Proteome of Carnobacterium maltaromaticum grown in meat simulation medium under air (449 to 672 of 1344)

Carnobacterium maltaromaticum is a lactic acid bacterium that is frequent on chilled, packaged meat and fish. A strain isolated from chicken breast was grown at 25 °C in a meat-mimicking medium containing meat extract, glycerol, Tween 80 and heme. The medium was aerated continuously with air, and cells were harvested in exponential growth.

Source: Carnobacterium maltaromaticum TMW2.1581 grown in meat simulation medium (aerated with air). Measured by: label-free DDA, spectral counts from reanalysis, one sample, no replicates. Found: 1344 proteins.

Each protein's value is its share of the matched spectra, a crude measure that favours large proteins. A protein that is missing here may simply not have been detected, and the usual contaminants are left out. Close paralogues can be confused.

| rank | gene name | protein | amount (%) |
| --- | --- | --- | --- |
| 449 | dapG | Aspartokinase | 0.06 |
| 450 | yidA | Sugar-phosphatase | 0.06 |
| 451 | bsh | choloylglycine hydrolase | 0.06 |
| 452 | RAK27_14875 | DUF1456 family protein | 0.06 |
| 453 | helD | RNA polymerase recycling motor HelD | 0.06 |
| 454 | RAK27_08040 | Glycoside hydrolase family 13 protein | 0.06 |
| 455 | lepB | Signal peptidase I | 0.06 |
| 456 | alsS | Acetolactate synthase AlsS | 0.06 |
| 457 | RAK27_02505 | Thioesterase | 0.06 |
| 458 | RAK27_17645 | YopX protein domain-containing protein | 0.06 |
| 459 | RAK27_02420 | GNAT family N-acetyltransferase | 0.06 |
| 460 | RAK27_00075 | Metallophosphoesterase | 0.06 |
| 461 | RAK27_04110 | Cupin domain-containing protein | 0.06 |
| 462 | ybbL | Putative transporter subunit: ATP-binding component of ABC superfamily | 0.06 |
| 463 | RAK27_11095 | acetyl-CoA C-acetyltransferase | 0.06 |
| 464 | RAK27_03015 | Uncharacterized protein | 0.06 |
| 465 | RAK27_06865 | YslB family protein | 0.06 |
| 466 | RAK27_01160 | histidine kinase | 0.06 |
| 467 | RAK27_17130 | YicC/YloC family endoribonuclease | 0.06 |
| 468 | RAK27_01165 | Response regulator transcription factor | 0.06 |
| 469 | RAK27_05755 | UPF0154 protein RAK27_05755 | 0.06 |
| 470 | CKN69_00760 | FAD-dependent oxidoreductase | 0.06 |
| 471 | deoA | Pyrimidine-nucleoside phosphorylase | 0.06 |
| 472 | RAK27_15675 | DNA translocase FtsK | 0.06 |
| 473 | CKN69_02930 | PTS system mannose-specific EIIAB component | 0.06 |
| 474 | RAK27_13090 | PepSY domain-containing protein | 0.06 |
| 475 | RAK27_00455 | Methionine ABC transporter ATP-binding protein | 0.06 |
| 476 | RAK27_16445 | cysteine desulfurase | 0.06 |
| 477 | murB | UDP-N-acetylenolpyruvoylglucosamine reductase | 0.06 |
| 478 | era | GTPase Era | 0.06 |
| 479 | RAK27_15375 | Deoxyguanosinetriphosphate triphosphohydrolase | 0.06 |
| 480 | RAK27_08495 | Sugar-binding domain-containing protein | 0.06 |
| 481 | rpsO | Small ribosomal subunit protein uS15 | 0.06 |
| 482 | lepA | Elongation factor 4 | 0.06 |
| 483 | RAK27_01975 | Serine hydrolase | 0.06 |
| 484 | tyrS | Tyrosine--tRNA ligase | 0.06 |
| 485 | RAK27_10995 | Tyrosine-protein phosphatase | 0.06 |
| 486 | CKN69_11870 | Putative host cell surface-exposed lipoprotein Ltp-like HTH region domain-containing protein | 0.06 |
| 487 | RAK27_10685 | isochorismate synthase | 0.06 |
| 488 | phnC | Phosphonate ABC transporter ATP-binding protein | 0.06 |
| 489 | RAK27_00865 | TIGR00266 family protein | 0.06 |
| 490 | RAK27_11635 | Oleate hydratase | 0.06 |
| 491 | RAK27_13150 | YceG family protein | 0.06 |
| 492 | RAK27_16000 | Alpha/beta hydrolase | 0.06 |
| 493 | RAK27_16940 | Alpha/beta hydrolase | 0.06 |
| 494 | RAK27_04030 | 1-propanol dehydrogenase PduQ | 0.06 |
| 495 | RAK27_17660 | Aminotransferase | 0.06 |
| 496 | RAK27_03145 | Peptidoglycan DD-metalloendopeptidase family protein | 0.06 |
| 497 | rpsQ | Small ribosomal subunit protein uS17 | 0.06 |
| 498 | dltD | Protein DltD | 0.06 |
| 499 | RAK27_05725 | Nuclease SbcCD subunit C | 0.06 |
| 500 | RAK27_16935 | Cof-type HAD-IIB family hydrolase | 0.054 |
| 501 | rpsF | Small ribosomal subunit protein bS6 | 0.054 |
| 502 | CKN69_08255 | Anaerobic ribonucleoside-triphosphate reductase | 0.054 |
| 503 | RAK27_17415 | S1-like domain-containing RNA-binding protein | 0.054 |
| 504 | BN424_mp0033 | Uncharacterized protein | 0.054 |
| 505 | RAK27_00685 | Histidine phosphatase family protein | 0.054 |
| 506 | ugpC | Sn-glycerol-3-phosphate ABC transporter ATP-binding protein UgpC | 0.054 |
| 507 | zwf | Glucose-6-phosphate 1-dehydrogenase | 0.054 |
| 508 | atpF | ATP synthase subunit b | 0.054 |
| 509 | RAK27_10865 | NAD(P)H-quinone oxidoreductase | 0.054 |
| 510 | rplP | Large ribosomal subunit protein uL16 | 0.054 |
| 511 | RAK27_02760 | ABC transporter ATP-binding protein | 0.054 |
| 512 | pdxK | pyridoxal kinase | 0.054 |
| 513 | RAK27_07430 | Glycosyltransferase family 4 protein | 0.054 |
| 514 | RAK27_06340 | DRTGG domain-containing protein | 0.054 |
| 515 | RAK27_09520 | Thiamine pyrophosphate-dependent dehydrogenase E1 component subunit alpha | 0.054 |
| 516 | RAK27_06355 | Manganese transport regulator | 0.054 |
| 517 | RAK27_07635 | SEC-C metal-binding domain-containing protein | 0.054 |
| 518 | RAK27_05670 | Uncharacterized protein | 0.054 |
| 519 | RAK27_04640 | Pseudouridine synthase | 0.054 |
| 520 | arcC | Carbamate kinase | 0.054 |
| 521 | RAK27_13895 | Cyclic-di-AMP phosphodiesterase | 0.054 |
| 522 | RAK27_08135 | Deoxynucleoside kinase | 0.054 |
| 523 | RAK27_10800 | NAD(P)H-dependent oxidoreductase | 0.054 |
| 524 | secY | Protein translocase subunit SecY | 0.054 |
| 525 | RAK27_08945 | LCP family protein | 0.054 |
| 526 | RAK27_13165 | Cysteine protease StiP family protein | 0.054 |
| 527 | RAK27_05765 | UPF0291 protein RAK27_05765 | 0.054 |
| 528 | RAK27_02520 | Sucrose-6-phosphate hydrolase | 0.054 |
| 529 | RAK27_07550 | GTP pyrophosphokinase family protein | 0.054 |
| 530 | rplQ | Large ribosomal subunit protein bL17 | 0.054 |
| 531 | rsmA | Ribosomal RNA small subunit methyltransferase A | 0.054 |
| 532 | RAK27_16835 | endopeptidase La | 0.054 |
| 533 | RAK27_10975 | Copper-exporting P-type ATPase | 0.054 |
| 534 | RAK27_16960 | Glycine betaine ABC transporter substrate-binding protein | 0.054 |
| 535 | pyrR | Bifunctional protein PyrR | 0.054 |
| 536 | RAK27_08150 | LCP family protein | 0.054 |
| 537 | RAK27_17955 | Choloylglycine hydrolase family protein | 0.054 |
| 538 | rplR | Large ribosomal subunit protein uL18 | 0.054 |
| 539 | rplI | Large ribosomal subunit protein bL9 | 0.054 |
| 540 | RAK27_01785 | Heavy metal translocating P-type ATPase | 0.054 |
| 541 | ybaK | Cys-tRNA(Pro)/Cys-tRNA(Cys) deacylase | 0.049 |
| 542 | RAK27_05585 | DegV family protein | 0.049 |
| 543 | RAK27_07335 | MBL fold metallo-hydrolase | 0.049 |
| 544 | RAK27_06875 | ABC transporter ATP-binding protein | 0.049 |
| 545 | RAK27_08895 | NlpC/P60 family protein | 0.049 |
| 546 | fabF | 3-oxoacyl-[acyl-carrier-protein] synthase 2 | 0.049 |
| 547 | rpmA | Large ribosomal subunit protein bL27 | 0.049 |
| 548 | rpmF | Large ribosomal subunit protein bL32 | 0.049 |
| 549 | allD | Ureidoglycolate dehydrogenase | 0.049 |
| 550 | RAK27_10870 | ABC transporter ATP-binding protein | 0.049 |
| 551 | RAK27_08320 | Sigma 54-interacting transcriptional regulator | 0.049 |
| 552 | RAK27_02350 | CdaR family protein | 0.049 |
| 553 | RAK27_02740 | NAD(P)H-dependent oxidoreductase | 0.049 |
| 554 | RAK27_12110 | YtxH domain-containing protein | 0.049 |
| 555 | CKN69_08025 | Phosphocarrier protein HPr | 0.049 |
| 556 | RAK27_13055 | Sporulation initiation inhibitor protein Soj | 0.049 |
| 557 | RAK27_13035 | DUF1129 family protein | 0.049 |
| 558 | holA | DNA polymerase III subunit delta | 0.049 |
| 559 | rplD | Large ribosomal subunit protein uL4 | 0.049 |
| 560 | CKN69_01455 | Flotillin | 0.049 |
| 561 | RAK27_07300 | ATP-binding cassette domain-containing protein | 0.049 |
| 562 | RAK27_10330 | GntR family transcriptional regulator | 0.049 |
| 563 | RAK27_07500 | Thermonuclease family protein | 0.049 |
| 564 | RAK27_06825 | N-acetyldiaminopimelate deacetylase | 0.049 |
| 565 | RAK27_07410 | YkuJ family protein | 0.049 |
| 566 | nagA | N-acetylglucosamine-6-phosphate deacetylase | 0.049 |
| 567 | CKN69_00480 | Phosphoglucomutase | 0.049 |
| 568 | RAK27_06535 | DNA translocase FtsK | 0.049 |
| 569 | fni | Isopentenyl-diphosphate delta-isomerase | 0.049 |
| 570 | RAK27_09515 | Alpha-ketoacid dehydrogenase subunit beta | 0.049 |
| 571 | RAK27_13135 | TerD family protein | 0.049 |
| 572 | RAK27_02140 | DUF4865 family protein | 0.049 |
| 573 | rsmD | 16S rRNA (Guanine(966)-N(2))-methyltransferase RsmD | 0.049 |
| 574 | RAK27_07135 | DeoR/GlpR family DNA-binding transcription regulator | 0.049 |
| 575 | RAK27_08975 | Acyl-CoA dehydratase activase-related protein | 0.049 |
| 576 | dnaJ | Chaperone protein DnaJ | 0.049 |
| 577 | RAK27_15570 | PBP1A family penicillin-binding protein | 0.049 |
| 578 | RAK27_14340 | MBL fold metallo-hydrolase | 0.049 |
| 579 | sppA | Signal peptide peptidase SppA | 0.049 |
| 580 | nadE | NH(3)-dependent NAD(+) synthetase | 0.049 |
| 581 | RAK27_17375 | Universal stress protein | 0.049 |
| 582 | RAK27_00120 | ABC transporter permease/substrate-binding protein | 0.049 |
| 583 | gpmA | 2,3-bisphosphoglycerate-dependent phosphoglycerate mutase | 0.049 |
| 584 | ylqF | Ribosome biogenesis GTPase A | 0.049 |
| 585 | RAK27_04325 | FAD-dependent oxidoreductase | 0.049 |
| 586 | RAK27_03710 | S-(hydroxymethyl)glutathione dehydrogenase | 0.049 |
| 587 | hemA | Glutamyl-tRNA reductase | 0.049 |
| 588 | glpK | Glycerol kinase | 0.049 |
| 589 | RAK27_07735 | MarR family transcriptional regulator | 0.049 |
| 590 | rlmB | 23S rRNA (Guanosine(2251)-2'-O)-methyltransferase RlmB | 0.049 |
| 591 | aroB | 3-dehydroquinate synthase | 0.049 |
| 592 | racE | Glutamate racemase | 0.049 |
| 593 | RAK27_17470 | histidine kinase | 0.049 |
| 594 | RAK27_05955 | Aminotransferase | 0.049 |
| 595 | treP | PTS system trehalose-specific EIIBC component | 0.049 |
| 596 | yidC | Membrane protein insertase YidC | 0.049 |
| 597 | RAK27_06285 | Uncharacterized protein | 0.049 |
| 598 | RAK27_10650 | Uncharacterized protein | 0.049 |
| 599 | RAK27_11210 | Metal ABC transporter substrate-binding protein | 0.049 |
| 600 | RAK27_15495 | UDP-glucose 4-epimerase | 0.049 |
| 601 | eutD | Phosphate propanoyltransferase | 0.049 |
| 602 | mprF | Bifunctional lysylphosphatidylglycerol flippase/synthetase MprF | 0.049 |
| 603 | RAK27_10175 | MBL fold metallo-hydrolase | 0.049 |
| 604 | thrB | Homoserine kinase | 0.043 |
| 605 | RAK27_01100 | NAD(P)/FAD-dependent oxidoreductase | 0.043 |
| 606 | RAK27_04660 | PucR family transcriptional regulator ligand-binding domain-containing protein | 0.043 |
| 607 | RAK27_00070 | YutD family protein | 0.043 |
| 608 | cca | CCA-adding enzyme | 0.043 |
| 609 | RAK27_06755 | NlpC/P60 family protein | 0.043 |
| 610 | RAK27_10255 | GntR family transcriptional regulator | 0.043 |
| 611 | RAK27_00140 | MurR/RpiR family transcriptional regulator | 0.043 |
| 612 | RAK27_06970 | Helix-turn-helix domain-containing protein | 0.043 |
| 613 | RAK27_14050 | NADP-dependent malic enzyme | 0.043 |
| 614 | RAK27_03580 | Hemolysin family protein | 0.043 |
| 615 | mfd | Transcription-repair-coupling factor | 0.043 |
| 616 | RAK27_06910 | Alpha/beta hydrolase | 0.043 |
| 617 | CKN69_02140 | Alpha-glycerophosphate oxidase | 0.043 |
| 618 | rpmE2 | Large ribosomal subunit protein bL31B | 0.043 |
| 619 | RAK27_16230 | UPF0637 protein RAK27_16230 | 0.043 |
| 620 | RAK27_02795 | 6-phospho-beta-glucosidase | 0.043 |
| 621 | RAK27_07640 | Glycosyltransferase family 4 protein | 0.043 |
| 622 | RAK27_08935 | DegV family protein | 0.043 |
| 623 | RAK27_02840 | Amino acid ABC transporter substrate-binding protein/permease | 0.043 |
| 624 | RAK27_04195 | MazG nucleotide pyrophosphohydrolase domain-containing protein | 0.043 |
| 625 | RAK27_05600 | DUF1642 domain-containing protein | 0.043 |
| 626 | hslU | ATP-dependent protease ATPase subunit HslU | 0.043 |
| 627 | RAK27_16225 | Siderophore ABC transporter substrate-binding protein | 0.043 |
| 628 | RAK27_17435 | Purine nucleoside phosphorylase | 0.043 |
| 629 | nfsA | Oxygen-insensitive NADPH nitroreductase | 0.043 |
| 630 | RAK27_04955 | Response regulator transcription factor | 0.043 |
| 631 | RAK27_04770 | tRNA (Adenine(22)-N(1))-methyltransferase TrmK | 0.043 |
| 632 | ispE | 4-diphosphocytidyl-2-C-methyl-D-erythritol kinase | 0.043 |
| 633 | RAK27_05740 | NADH:flavin oxidoreductase/NADH oxidase | 0.043 |
| 634 | RAK27_08330 | Gfo/Idh/MocA family oxidoreductase | 0.043 |
| 635 | RAK27_07415 | Aminotransferase | 0.043 |
| 636 | RAK27_05880 | Class I SAM-dependent methyltransferase | 0.043 |
| 637 | RAK27_09740 | VOC family protein | 0.043 |
| 638 | RAK27_04900 | Putative pyruvate, phosphate dikinase regulatory protein | 0.043 |
| 639 | RAK27_02130 | ABC transporter ATP-binding protein | 0.043 |
| 640 | CKN69_07405 | Nucleoid-associated protein CKN69_07405 | 0.043 |
| 641 | RAK27_16415 | Replication-associated recombination protein A | 0.043 |
| 642 | CKN69_13260 | Resolvase | 0.043 |
| 643 | RAK27_02820 | LacI family DNA-binding transcriptional regulator | 0.043 |
| 644 | RAK27_09455 | Polysaccharide deacetylase family protein | 0.043 |
| 645 | RAK27_06175 | Putative hemin transport system permease protein HrtB | 0.043 |
| 646 | RAK27_12590 | Aldo/keto reductase | 0.043 |
| 647 | RAK27_15050 | Helix-turn-helix domain-containing protein | 0.043 |
| 648 | RAK27_05965 | Amino acid ABC transporter ATP-binding protein | 0.043 |
| 649 | glyQ | Glycine--tRNA ligase alpha subunit | 0.043 |
| 650 | RAK27_00700 | DUF1149 family protein | 0.043 |
| 651 | RAK27_04120 | Gfo/Idh/MocA family oxidoreductase | 0.043 |
| 652 | lysA | Diaminopimelate decarboxylase | 0.043 |
| 653 | alr | Alanine racemase | 0.043 |
| 654 | CKN69_12530 | DNA topoisomerase | 0.043 |
| 655 | serS | Serine--tRNA ligase | 0.043 |
| 656 | RAK27_00225 | Transglutaminase family protein | 0.043 |
| 657 | RAK27_15615 | HIT family protein | 0.043 |
| 658 | RAK27_16970 | Quaternary amine transport ATP-binding protein | 0.043 |
| 659 | murI | Glutamate racemase | 0.043 |
| 660 | RAK27_09165 | Glyoxalase/bleomycin resistance/extradiol dioxygenase family protein | 0.043 |
| 661 | ybeY | Endoribonuclease YbeY | 0.043 |
| 662 | CKN69_02340 | DNA-binding response regulator | 0.043 |
| 663 | RAK27_10970 | DUF664 domain-containing protein | 0.043 |
| 664 | RAK27_00035 | Peptidyl-prolyl cis-trans isomerase | 0.043 |
| 665 | RAK27_17345 | Nucleotide-binding protein RAK27_17345 | 0.043 |
| 666 | RAK27_08255 | TetR/AcrR family transcriptional regulator | 0.043 |
| 667 | arr | NAD(+)--rifampin ADP-ribosyltransferase | 0.043 |
| 668 | RAK27_00710 | Polyprenyl synthetase family protein | 0.043 |
| 669 | RAK27_04420 | Regulatory protein MsrR | 0.043 |
| 670 | RAK27_06605 | Transporter | 0.043 |
| 671 | RAK27_14220 | 2-hydroxyacid dehydrogenase | 0.043 |
| 672 | RAK27_17120 | Patatin-like phospholipase family protein | 0.043 |